Chlamydomonas reinhardtii CHLRE_03g206600v5, dihydroxy-acid dehydratase

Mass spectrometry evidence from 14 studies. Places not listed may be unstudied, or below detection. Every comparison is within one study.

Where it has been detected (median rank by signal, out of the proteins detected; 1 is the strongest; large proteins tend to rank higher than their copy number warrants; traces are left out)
- cultured cells  no. 200 of 2600 (12 studies, middle half 140 to 220)

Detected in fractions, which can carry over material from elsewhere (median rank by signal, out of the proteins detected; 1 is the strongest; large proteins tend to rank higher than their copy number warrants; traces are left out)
- cultured cells, thylakoids  no. 380 of 2200 (1 study)

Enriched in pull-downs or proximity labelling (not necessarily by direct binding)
- uL5c-HA pull-down vs untagged control, both at 25 °C, in anti-HA pull-downs of plastid ribosomes (uL5c-HA) from Chlamydomonas reinhardtii CC-1690 cells vs anti-HA pull-downs from Chlamydomonas reinhardtii CC-1690 cells without HA-tagged protein: 12x (n=3)
- uL5c-HA pull-down vs untagged control, both after 15 min at 40 °C, in anti-HA pull-downs of plastid ribosomes (uL5c-HA) from Chlamydomonas reinhardtii CC-1690 cells vs anti-HA pull-downs from Chlamydomonas reinhardtii CC-1690 cells without HA-tagged protein: 5.6x (n=3)
- uL5c-HA pull-down vs untagged control, both after 180 min at 40 °C, in anti-HA pull-downs of plastid ribosomes (uL5c-HA) from Chlamydomonas reinhardtii CC-1690 cells vs anti-HA pull-downs from Chlamydomonas reinhardtii CC-1690 cells without HA-tagged protein: 18x (n=3)